Zea mays psbD (Photosystem II D2 protein)

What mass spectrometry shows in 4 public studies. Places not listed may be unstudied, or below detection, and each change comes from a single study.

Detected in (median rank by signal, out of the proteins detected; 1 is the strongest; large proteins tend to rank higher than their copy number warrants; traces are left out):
* leaf  #550 of 1400 (2 studies, 340 to 760)

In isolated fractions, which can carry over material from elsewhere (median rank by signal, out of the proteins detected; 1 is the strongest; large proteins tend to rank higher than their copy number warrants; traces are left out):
* leaf, depleted of abundant proteins  #390 of 2100 (1 study)

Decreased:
* low nitrogen (10% N) vs high nitrogen (100% N) [leaves of popcorn inbred line L80 (low nitrogen use efficiency) at V6 stage]: 1.6-fold (n=3)
* PEG osmotic stress vs control in tolerant line [leaves of popcorn maize seedlings of the osmotic-tolerant inbred line 1824-2]: 2-fold (n=3)

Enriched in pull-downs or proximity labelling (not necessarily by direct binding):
* GFP-ZmENR1 pull-down vs wild-type control pull-down [anti-GFP pull-downs from chloroplasts isolated from maize anthers]: 18-fold (n=3)